NP_001231853.1 – NADH dehydrogenase in Sus scrofa

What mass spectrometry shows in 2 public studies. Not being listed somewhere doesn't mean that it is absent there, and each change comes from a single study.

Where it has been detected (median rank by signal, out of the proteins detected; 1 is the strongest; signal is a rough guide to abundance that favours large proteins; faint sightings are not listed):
heart | rank 500 of 1300 (2 studies, 340 to 660)
skeletal muscle (thigh) | rank 700 of 1700 (1 study)
skeletal muscle (upper arm) | rank 820 of 1600 (1 study)
skeletal muscle | rank 1000 of 1800 (2 studies, 960 to 1100)